## U6 snRNA (guanine-N(2))-methyltransferase THUMPD2 (Thumpd2) in Mus musculus

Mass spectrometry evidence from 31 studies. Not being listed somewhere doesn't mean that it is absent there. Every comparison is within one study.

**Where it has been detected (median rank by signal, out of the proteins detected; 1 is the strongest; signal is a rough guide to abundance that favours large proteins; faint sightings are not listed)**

- naive CD4+ T cells  no. 1800 of 4200 (2 studies, 1300 to 2300)
- spinal cord macrophages  no. 3300 of 8400 (1 study)
- microglia  no. 3100 of 7400 (3 studies, 1400 to 6400)
- CD4+ T cells  no. 3100 of 7100 (4 studies, 2100 to 4000)
- activated CD4+ T cells  no. 2600 of 4600 (2 studies, 2400 to 2800)
- glomeruli  no. 5100 of 9700 (1 study)
- activated B cells  no. 4600 of 7800 (2 studies, 3900 to 5300)
- pluripotent stem cells  no. 4400 of 7000 (1 study)
- B cells  no. 4100 of 6000 (1 study)
- spleen  no. 4200 of 6100 (1 study)
- retina  no. 4800 of 7500 (2 studies, 4600 to 5000)
- blood progenitor cells  no. 5000 of 8300 (1 study)
- ovary  no. 5000 of 7900 (1 study)
- visceral adipose tissue  no. 5500 of 8700 (1 study)
- subcutaneous adipose tissue  no. 5600 of 8700 (1 study)
- IMG microglial cells  no. 5500 of 8300 (1 study)

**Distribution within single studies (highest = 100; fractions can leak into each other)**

- microglia 100, BV-2 cells 8

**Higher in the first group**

- IL-4 vs untreated [cultured primary mouse mast cells]: 1.7x (n=4)
- IgE and IL-4 vs untreated [cultured primary mouse mast cells]: 2.1x (n=4)
- Ndufs4 knockout vs non-targeting control [allograft tumors of mouse melanoma cells grown in C57BL/6 mice]: 1.6x (n=4)

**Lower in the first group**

- LPS + IL-4 stimulation vs naive [primary B cells from mouse lymph nodes, activated in culture]: 2.7x (n=3)
- activated vs naive [primary B cells from mouse lymph nodes]: 4.4x (n=3)
- LPS and IL-4 (24 h) vs naive [CD19+ B cells sorted from lymph nodes of adult C57BL/6 mice]: 5.7x (n=3)
- anti-CD40 (40 h) vs naive [B cells purified from lymph nodes of adult C57BL/6 mice]: 2.2x (n=3)
- anti-CD40 + IL-4 (40 h) vs naive [B cells purified from lymph nodes of adult C57BL/6 mice]: 4.6x (n=3)
- anti-IgM (40 h) vs naive [B cells purified from lymph nodes of adult C57BL/6 mice]: 9.6x (n=3)
- anti-IgM + anti-CD40 (40 h) vs naive [B cells purified from lymph nodes of adult C57BL/6 mice]: 8.9x (n=3); this study has 2 more such comparisons
- CD3/CD28 activation for 48 h vs non-stimulated, empty vector [primary CD4+ T cells from mice transduced with an empty vector]: 1.5x (n=4)
- Ant2 knockout vs wild type [CD8 T cells from spleen of mice]: 1.6x (n=5)
- CD3/CD28 stimulation for 48 h vs not stimulated, Foxk1 knockout [CD8+ T cells from wild-type mice]: 3.9x (n=4)
- IgE, IL-4 and IL-33 vs untreated [cultured primary mouse mast cells]: quantified only in untreated (n=4)
- HDAC1 knockout vs wild type, under classical Th2 polarisation [in vitro polarised CD4+ T cells from spleen and lymph nodes of mice]: 1.3x (n=4)

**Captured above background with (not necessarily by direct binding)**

- Biotin-pd7SK pull-down vs scrambled Biotin-scr control [streptavidin pull-downs with biotinylated RNA oligonucleotides from lysate of mouse NSC-34 cells]: quantified only in 7SK pull-down (n=3)
- poly(A:U) vs poly(U) [nucleic acid affinity pull-downs from lysates of mouse RAW 264.7 macrophages]: quantified only in poly(A:U) (n=4)

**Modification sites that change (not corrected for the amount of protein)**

- S172 phosphorylation (Q9CZB3): JAK2 V617F vs wild-type JAK2, both untreated [mouse Ba/F3 pro-B cells expressing JAK2]: 2x lower (n=4)
- S172 phosphorylation (Q9CZB3): 72 h of epiblast-like cell induction vs untreated [mouse embryonic stem cells (E14TG2a) differentiated towards epiblast-like cells]: 3.5x lower (n=4)
- S172 phosphorylation (Q9CZB3): 450 mOsm/l medium vs 350 mOsm/l control, both at 37 °C [quiescent primary lung fibroblasts from mice, grown to confluence in culture]: 1.3x higher (n=2)
- S172 phosphorylation (Q9CZB3): 32 °C vs 37 °C, both in 350 mOsm/l medium [quiescent primary lung fibroblasts from mice, grown to confluence in culture]: 1.6x higher (n=2)